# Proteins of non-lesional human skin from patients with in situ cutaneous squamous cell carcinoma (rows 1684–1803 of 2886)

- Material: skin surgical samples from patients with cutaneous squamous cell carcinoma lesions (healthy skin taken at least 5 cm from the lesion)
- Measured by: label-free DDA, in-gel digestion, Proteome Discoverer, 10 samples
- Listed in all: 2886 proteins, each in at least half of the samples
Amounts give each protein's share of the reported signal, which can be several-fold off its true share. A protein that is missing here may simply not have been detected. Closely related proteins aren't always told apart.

{"Rank": 1684, "Gene": "GPX3", "Protein name": "Glutathione peroxidase 3", "Share (ppm)": 18, "Detected in": "10/10"}
{"Rank": 1685, "Gene": "STAM", "Protein name": "Signal transducing adapter molecule 1", "Share (ppm)": 18, "Detected in": "10/10"}
{"Rank": 1686, "Gene": "TUBA1C", "Protein name": "Tubulin alpha chain", "Share (ppm)": 18, "Detected in": "10/10"}
{"Rank": 1687, "Gene": "IGHV5-51", "Protein name": "Immunoglobulin heavy variable 5-51", "Share (ppm)": 18, "Detected in": "10/10"}
{"Rank": 1688, "Gene": "PABPN1", "Protein name": "Polyadenylate-binding protein 2", "Share (ppm)": 18, "Detected in": "10/10"}
{"Rank": 1689, "Gene": "KRT4", "Protein name": "Keratin, type II cytoskeletal 4", "Share (ppm)": 18, "Detected in": "9/10"}
{"Rank": 1690, "Gene": "USP7", "Protein name": "Ubiquitin carboxyl-terminal hydrolase 7", "Share (ppm)": 18, "Detected in": "10/10"}
{"Rank": 1691, "Gene": "GPN1", "Protein name": "GPN-loop GTPase 1", "Share (ppm)": 18, "Detected in": "10/10"}
{"Rank": 1692, "Gene": "LYPLAL1", "Protein name": "Lysophospholipase-like protein 1", "Share (ppm)": 18, "Detected in": "10/10"}
{"Rank": 1693, "Gene": "A0A590UK80", "Protein name": "Lethal(3)malignant brain tumor-like protein 1", "Share (ppm)": 17, "Detected in": "10/10"}
{"Rank": 1694, "Gene": "RAB3D", "Protein name": "Ras-related protein Rab-3D", "Share (ppm)": 17, "Detected in": "10/10"}
{"Rank": 1695, "Gene": "AP1S1", "Protein name": "AP complex subunit sigma", "Share (ppm)": 17, "Detected in": "10/10"}
{"Rank": 1696, "Gene": "PPP1CB", "Protein name": "Serine/threonine-protein phosphatase PP1-beta catalytic subunit", "Share (ppm)": 17, "Detected in": "10/10"}
{"Rank": 1697, "Gene": "BROX", "Protein name": "BRO1 domain-containing protein BROX", "Share (ppm)": 17, "Detected in": "10/10"}
{"Rank": 1698, "Gene": "STAT6", "Protein name": "Signal transducer and activator of transcription", "Share (ppm)": 17, "Detected in": "10/10"}
{"Rank": 1699, "Gene": "BCAM", "Protein name": "Basal cell adhesion molecule", "Share (ppm)": 17, "Detected in": "10/10"}
{"Rank": 1700, "Gene": "HSD17B8", "Protein name": "(3R)-3-hydroxyacyl-CoA dehydrogenase", "Share (ppm)": 17, "Detected in": "10/10"}
{"Rank": 1701, "Gene": "GMPPA", "Protein name": "Mannose-1-phosphate guanyltransferase alpha", "Share (ppm)": 17, "Detected in": "9/10"}
{"Rank": 1702, "Gene": "COPZ1", "Protein name": "Coatomer subunit zeta-1", "Share (ppm)": 17, "Detected in": "10/10"}
{"Rank": 1703, "Gene": "CNN2", "Protein name": "Calponin", "Share (ppm)": 17, "Detected in": "10/10"}
{"Rank": 1704, "Gene": "IGLV3-27", "Protein name": "Immunoglobulin lambda variable 3-27", "Share (ppm)": 17, "Detected in": "9/10"}
{"Rank": 1705, "Gene": "DYNC1LI2", "Protein name": "Cytoplasmic dynein 1 light intermediate chain 2", "Share (ppm)": 17, "Detected in": "10/10"}
{"Rank": 1706, "Gene": "NDUFA8", "Protein name": "NADH dehydrogenase [ubiquinone] 1 alpha subcomplex subunit 8", "Share (ppm)": 17, "Detected in": "10/10"}
{"Rank": 1707, "Gene": "NDUFB11", "Protein name": "NADH dehydrogenase [ubiquinone] 1 beta subcomplex subunit 11, mitochondrial", "Share (ppm)": 17, "Detected in": "10/10"}
{"Rank": 1708, "Gene": "RALB", "Protein name": "Ras-related protein Ral-B", "Share (ppm)": 17, "Detected in": "10/10"}
{"Rank": 1709, "Gene": "ELOC", "Protein name": "Elongin-C", "Share (ppm)": 17, "Detected in": "10/10"}
{"Rank": 1710, "Gene": "SF3A3", "Protein name": "Splicing factor 3A subunit 3", "Share (ppm)": 17, "Detected in": "10/10"}
{"Rank": 1711, "Gene": "COPS7A", "Protein name": "COP9 signalosome complex subunit 7a", "Share (ppm)": 17, "Detected in": "10/10"}
{"Rank": 1712, "Gene": "UBQLN1", "Protein name": "Ubiquilin-1", "Share (ppm)": 17, "Detected in": "10/10"}
{"Rank": 1713, "Gene": "GCA", "Protein name": "Grancalcin", "Share (ppm)": 17, "Detected in": "10/10"}
{"Rank": 1714, "Gene": "BZW2", "Protein name": "eIF5-mimic protein 1", "Share (ppm)": 17, "Detected in": "10/10"}
{"Rank": 1715, "Gene": "TOLLIP", "Protein name": "Toll-interacting protein", "Share (ppm)": 17, "Detected in": "10/10"}
{"Rank": 1716, "Gene": "TACC2", "Protein name": "Transforming acidic coiled-coil-containing protein 2", "Share (ppm)": 17, "Detected in": "10/10"}
{"Rank": 1717, "Gene": "NPLOC4", "Protein name": "Nuclear protein localization protein 4 homolog", "Share (ppm)": 17, "Detected in": "10/10"}
{"Rank": 1718, "Gene": "BAX", "Protein name": "Apoptosis regulator BAX", "Share (ppm)": 17, "Detected in": "10/10"}
{"Rank": 1719, "Gene": "CTHRC1", "Protein name": "Collagen triple helix repeat-containing protein 1", "Share (ppm)": 17, "Detected in": "10/10"}
{"Rank": 1720, "Gene": "RAD23A", "Protein name": "UV excision repair protein RAD23 homolog A", "Share (ppm)": 17, "Detected in": "10/10"}
{"Rank": 1721, "Gene": "AZU1", "Protein name": "Azurocidin", "Share (ppm)": 17, "Detected in": "8/10"}
{"Rank": 1722, "Gene": "SFXN1", "Protein name": "Sideroflexin-1", "Share (ppm)": 16, "Detected in": "10/10"}
{"Rank": 1723, "Gene": "XPOT", "Protein name": "Exportin-T", "Share (ppm)": 16, "Detected in": "10/10"}
{"Rank": 1724, "Gene": "PPM1A", "Protein name": "Protein phosphatase 1A", "Share (ppm)": 16, "Detected in": "10/10"}
{"Rank": 1725, "Gene": "AKAP12", "Protein name": "A-kinase anchor protein 12", "Share (ppm)": 16, "Detected in": "10/10"}
{"Rank": 1726, "Gene": "SCCPDH", "Protein name": "Saccharopine dehydrogenase-like oxidoreductase", "Share (ppm)": 16, "Detected in": "10/10"}
{"Rank": 1727, "Gene": "LIMA1", "Protein name": "LIM domain and actin-binding protein 1", "Share (ppm)": 16, "Detected in": "10/10"}
{"Rank": 1728, "Gene": "TSG101", "Protein name": "Tumor susceptibility gene 101 protein", "Share (ppm)": 16, "Detected in": "10/10"}
{"Rank": 1729, "Gene": "LSM7", "Protein name": "U6 snRNA-associated Sm-like protein LSm7", "Share (ppm)": 16, "Detected in": "10/10"}
{"Rank": 1730, "Gene": "CLTB", "Protein name": "Clathrin light chain B", "Share (ppm)": 16, "Detected in": "10/10"}
{"Rank": 1731, "Gene": "RPLP1", "Protein name": "Large ribosomal subunit protein P1", "Share (ppm)": 16, "Detected in": "10/10"}
{"Rank": 1732, "Gene": "MCTS1", "Protein name": "Malignant T-cell-amplified sequence 1", "Share (ppm)": 16, "Detected in": "10/10"}
{"Rank": 1733, "Gene": "STAB1", "Protein name": "Stabilin-1", "Share (ppm)": 16, "Detected in": "10/10"}
{"Rank": 1734, "Gene": "TMX4", "Protein name": "Thioredoxin-related transmembrane protein 4", "Share (ppm)": 16, "Detected in": "10/10"}
{"Rank": 1735, "Gene": "EML4", "Protein name": "Echinoderm microtubule-associated protein-like 4", "Share (ppm)": 16, "Detected in": "10/10"}
{"Rank": 1736, "Gene": "NSUN2", "Protein name": "RNA cytosine C(5)-methyltransferase NSUN2", "Share (ppm)": 16, "Detected in": "10/10"}
{"Rank": 1737, "Gene": "CSK", "Protein name": "Tyrosine-protein kinase CSK", "Share (ppm)": 16, "Detected in": "10/10"}
{"Rank": 1738, "Gene": "AP3D1", "Protein name": "AP-3 complex subunit delta-1", "Share (ppm)": 16, "Detected in": "10/10"}
{"Rank": 1739, "Gene": "ARL8B", "Protein name": "ADP-ribosylation factor-like protein 8B", "Share (ppm)": 16, "Detected in": "10/10"}
{"Rank": 1740, "Gene": "SH3BP1", "Protein name": "SH3 domain-binding protein 1", "Share (ppm)": 16, "Detected in": "10/10"}
{"Rank": 1741, "Gene": "CAPRIN1", "Protein name": "Caprin-1", "Share (ppm)": 16, "Detected in": "10/10"}
{"Rank": 1742, "Gene": "FUCA1", "Protein name": "Tissue alpha-L-fucosidase", "Share (ppm)": 16, "Detected in": "10/10"}
{"Rank": 1743, "Gene": "PTPN6", "Protein name": "Tyrosine-protein phosphatase non-receptor type 6", "Share (ppm)": 16, "Detected in": "10/10"}
{"Rank": 1744, "Gene": "FCGBP", "Protein name": "IgGFc-binding protein", "Share (ppm)": 16, "Detected in": "10/10"}
{"Rank": 1745, "Gene": "HCFC1", "Protein name": "Host cell factor 1", "Share (ppm)": 16, "Detected in": "10/10"}
{"Rank": 1746, "Gene": "PRKACA", "Protein name": "cAMP-dependent protein kinase catalytic subunit alpha", "Share (ppm)": 16, "Detected in": "10/10"}
{"Rank": 1747, "Gene": "PI16", "Protein name": "Peptidase inhibitor 16", "Share (ppm)": 16, "Detected in": "10/10"}
{"Rank": 1748, "Gene": "UROD", "Protein name": "Uroporphyrinogen decarboxylase", "Share (ppm)": 16, "Detected in": "10/10"}
{"Rank": 1749, "Gene": "GPT", "Protein name": "Alanine aminotransferase 1", "Share (ppm)": 16, "Detected in": "9/10"}
{"Rank": 1750, "Gene": "GNA13", "Protein name": "Guanine nucleotide-binding protein subunit alpha-13", "Share (ppm)": 16, "Detected in": "10/10"}
{"Rank": 1751, "Gene": "NRDC", "Protein name": "Nardilysin", "Share (ppm)": 16, "Detected in": "10/10"}
{"Rank": 1752, "Gene": "RPS27L", "Protein name": "Ribosomal protein eS27-like", "Share (ppm)": 16, "Detected in": "8/10"}
{"Rank": 1753, "Gene": "NASP", "Protein name": "Nuclear autoantigenic sperm protein", "Share (ppm)": 16, "Detected in": "10/10"}
{"Rank": 1754, "Gene": "INF2", "Protein name": "Inverted formin-2", "Share (ppm)": 16, "Detected in": "10/10"}
{"Rank": 1755, "Gene": "ACOX1", "Protein name": "Peroxisomal acyl-coenzyme A oxidase 1", "Share (ppm)": 16, "Detected in": "10/10"}
{"Rank": 1756, "Gene": "NIPSNAP1", "Protein name": "Protein NipSnap homolog 1", "Share (ppm)": 16, "Detected in": "10/10"}
{"Rank": 1757, "Gene": "UBE2K", "Protein name": "Ubiquitin-conjugating enzyme E2 K", "Share (ppm)": 16, "Detected in": "10/10"}
{"Rank": 1758, "Gene": "TIMM44", "Protein name": "Mitochondrial import inner membrane translocase subunit TIM44", "Share (ppm)": 16, "Detected in": "10/10"}
{"Rank": 1759, "Gene": "DSG2", "Protein name": "Desmoglein-2", "Share (ppm)": 16, "Detected in": "10/10"}
{"Rank": 1760, "Gene": "TAP2", "Protein name": "Antigen peptide transporter 2", "Share (ppm)": 15, "Detected in": "10/10"}
{"Rank": 1761, "Gene": "PBDC1", "Protein name": "Protein PBDC1", "Share (ppm)": 15, "Detected in": "10/10"}
{"Rank": 1762, "Gene": "GNAI1", "Protein name": "Guanine nucleotide-binding protein G(i) subunit alpha-1", "Share (ppm)": 15, "Detected in": "10/10"}
{"Rank": 1763, "Gene": "SERPINA4", "Protein name": "Kallistatin", "Share (ppm)": 15, "Detected in": "10/10"}
{"Rank": 1764, "Gene": "CSNK2A1", "Protein name": "Casein kinase II subunit alpha", "Share (ppm)": 15, "Detected in": "10/10"}
{"Rank": 1765, "Gene": "PSME3", "Protein name": "Proteasome activator complex subunit 3", "Share (ppm)": 15, "Detected in": "10/10"}
{"Rank": 1766, "Gene": "SLC1A5", "Protein name": "Neutral amino acid transporter B(0)", "Share (ppm)": 15, "Detected in": "10/10"}
{"Rank": 1767, "Gene": "ALDH1L2", "Protein name": "10-formyltetrahydrofolate dehydrogenase", "Share (ppm)": 15, "Detected in": "10/10"}
{"Rank": 1768, "Gene": "LUC7L2", "Protein name": "Putative RNA-binding protein Luc7-like 2", "Share (ppm)": 15, "Detected in": "10/10"}
{"Rank": 1769, "Gene": "CP", "Protein name": "Ceruloplasmin", "Share (ppm)": 15, "Detected in": "10/10"}
{"Rank": 1770, "Gene": "MROH1", "Protein name": "Maestro heat-like repeat-containing protein family member 1", "Share (ppm)": 15, "Detected in": "10/10"}
{"Rank": 1771, "Gene": "LEMD2", "Protein name": "LEM domain-containing protein 2", "Share (ppm)": 15, "Detected in": "10/10"}
{"Rank": 1772, "Gene": "RETSAT", "Protein name": "All-trans-retinol 13,14-reductase", "Share (ppm)": 15, "Detected in": "10/10"}
{"Rank": 1773, "Gene": "GAN", "Protein name": "Gigaxonin", "Share (ppm)": 15, "Detected in": "10/10"}
{"Rank": 1774, "Gene": "RAB27B", "Protein name": "Ras-related protein Rab-27B", "Share (ppm)": 15, "Detected in": "10/10"}
{"Rank": 1775, "Gene": "ACOT7", "Protein name": "Cytosolic acyl coenzyme A thioester hydrolase", "Share (ppm)": 15, "Detected in": "10/10"}
{"Rank": 1776, "Gene": "IGLV7-46", "Protein name": "Immunoglobulin lambda variable 7-46", "Share (ppm)": 15, "Detected in": "9/10"}
{"Rank": 1777, "Gene": "SDR16C5", "Protein name": "Epidermal retinol dehydrogenase 2", "Share (ppm)": 15, "Detected in": "10/10"}
{"Rank": 1778, "Gene": "KRT25", "Protein name": "Keratin, type I cytoskeletal 25", "Share (ppm)": 15, "Detected in": "9/10"}
{"Rank": 1779, "Gene": "ALDH5A1", "Protein name": "Succinate-semialdehyde dehydrogenase, mitochondrial", "Share (ppm)": 15, "Detected in": "10/10"}
{"Rank": 1780, "Gene": "MCCC2", "Protein name": "Methylcrotonoyl-CoA carboxylase beta chain, mitochondrial", "Share (ppm)": 15, "Detected in": "10/10"}
{"Rank": 1781, "Gene": "CHP1", "Protein name": "Calcineurin B homologous protein 1", "Share (ppm)": 15, "Detected in": "10/10"}
{"Rank": 1782, "Gene": "MPST", "Protein name": "3-mercaptopyruvate sulfurtransferase", "Share (ppm)": 15, "Detected in": "10/10"}
{"Rank": 1783, "Gene": "HMGB2", "Protein name": "High mobility group protein B2", "Share (ppm)": 15, "Detected in": "10/10"}
{"Rank": 1784, "Gene": "COL4A2", "Protein name": "Collagen alpha-2(IV) chain", "Share (ppm)": 15, "Detected in": "10/10"}
{"Rank": 1785, "Gene": "CD5L", "Protein name": "CD5 antigen-like", "Share (ppm)": 15, "Detected in": "9/10"}
{"Rank": 1786, "Gene": "GNAQ", "Protein name": "Guanine nucleotide-binding protein G(q) subunit alpha", "Share (ppm)": 15, "Detected in": "10/10"}
{"Rank": 1787, "Gene": "PXMP4", "Protein name": "Peroxisomal membrane protein 4", "Share (ppm)": 15, "Detected in": "9/10"}
{"Rank": 1788, "Gene": "ALOX5AP", "Protein name": "Arachidonate 5-lipoxygenase-activating protein", "Share (ppm)": 15, "Detected in": "10/10"}
{"Rank": 1789, "Gene": "SMC1A", "Protein name": "Structural maintenance of chromosomes protein 1A", "Share (ppm)": 15, "Detected in": "10/10"}
{"Rank": 1790, "Gene": "PFN2", "Protein name": "Profilin", "Share (ppm)": 15, "Detected in": "10/10"}
{"Rank": 1791, "Gene": "HMOX1", "Protein name": "Heme oxygenase 1", "Share (ppm)": 15, "Detected in": "10/10"}
{"Rank": 1792, "Gene": "DNAJC13", "Protein name": "DnaJ homolog subfamily C member 13", "Share (ppm)": 15, "Detected in": "10/10"}
{"Rank": 1793, "Gene": "FKBP10", "Protein name": "Peptidyl-prolyl cis-trans isomerase FKBP10", "Share (ppm)": 15, "Detected in": "10/10"}
{"Rank": 1794, "Gene": "ANK3", "Protein name": "Ankyrin-3", "Share (ppm)": 15, "Detected in": "10/10"}
{"Rank": 1795, "Gene": "THEM6", "Protein name": "Protein THEM6", "Share (ppm)": 15, "Detected in": "10/10"}
{"Rank": 1796, "Gene": "RRAGC", "Protein name": "Ras-related GTP-binding protein C", "Share (ppm)": 15, "Detected in": "10/10"}
{"Rank": 1797, "Gene": "CHMP4B", "Protein name": "Charged multivesicular body protein 4b", "Share (ppm)": 15, "Detected in": "10/10"}
{"Rank": 1798, "Gene": "ITGA2B", "Protein name": "Integrin alpha-IIb", "Share (ppm)": 14, "Detected in": "5/10"}
{"Rank": 1799, "Gene": "GAA", "Protein name": "Lysosomal alpha-glucosidase", "Share (ppm)": 14, "Detected in": "10/10"}
{"Rank": 1800, "Gene": "ATP6V1G1", "Protein name": "V-type proton ATPase subunit G 1", "Share (ppm)": 14, "Detected in": "9/10"}
{"Rank": 1801, "Gene": "PPME1", "Protein name": "Protein phosphatase methylesterase 1", "Share (ppm)": 14, "Detected in": "10/10"}
{"Rank": 1802, "Gene": "BICDL2", "Protein name": "BICD family-like cargo adapter 2", "Share (ppm)": 14, "Detected in": "10/10"}
{"Rank": 1803, "Gene": "RAB9A", "Protein name": "Ras-related protein Rab-9A", "Share (ppm)": 14, "Detected in": "10/10"}